**LOC100282171 (50S ribosomal protein L6 chloroplastic) in Zea mays**

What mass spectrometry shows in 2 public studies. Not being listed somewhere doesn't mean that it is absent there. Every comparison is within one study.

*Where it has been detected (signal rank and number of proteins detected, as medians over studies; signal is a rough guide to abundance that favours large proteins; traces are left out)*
* leaf (Zea mays with Bipolaris maydis): #360 of 680 (1 study)

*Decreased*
* leaves of popcorn inbred line P2 (high nitrogen use efficiency) at V6 stage; low nitrogen (10% N) vs high nitrogen (100% N): 2.4× (n=3)
* leaves of popcorn inbred line L80 (low nitrogen use efficiency) at V6 stage; low nitrogen (10% N) vs high nitrogen (100% N): 1.6× (n=3)